## Drosophila melanogaster Fdh Alcohol dehydrogenase class-3

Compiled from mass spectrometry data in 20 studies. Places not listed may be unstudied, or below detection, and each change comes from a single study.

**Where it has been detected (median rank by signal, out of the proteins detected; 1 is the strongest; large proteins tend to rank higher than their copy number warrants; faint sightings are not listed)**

preblastoderm embryo extract	#67 of 2500 (1 study)
prepupa	#150 of 6900 (1 study)
embryo	#99 of 1600 (1 study)
testis	#330 of 5700 (1 study)
larva	#340 of 5100 (2 studies, 300 to 370)
midgut	#270 of 1400 (3 studies, 200 to 530)
S2R+ cells	#490 of 4200 (1 study)
head	#590 of 4600 (4 studies, 290 to 650)
whole body	#520 of 3100 (3 studies, 440 to 550)
flight muscle	#510 of 2200 (1 study)
S2 cells (Drosophila melanogaster with Cricket paralysis virus)	#430 of 1400 (1 study)
trachea	#320 of 700 (1 study)
S2 cells	#440 of 1400 (1 study)
male accessory gland	#730 of 1600 (1 study)

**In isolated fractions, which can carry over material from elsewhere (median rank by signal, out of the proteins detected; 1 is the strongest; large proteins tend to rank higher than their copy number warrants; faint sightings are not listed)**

L2-4 cells, cytoplasm	#270 of 3300 (1 study)
L2-4 cells, membranes	#450 of 3900 (1 study)
L2-4 cells, chromatin	#480 of 3400 (1 study)
L2-4 cells, soluble nuclear extract	#520 of 3800 (1 study)
brain, mitochondria	#610 of 2000 (1 study)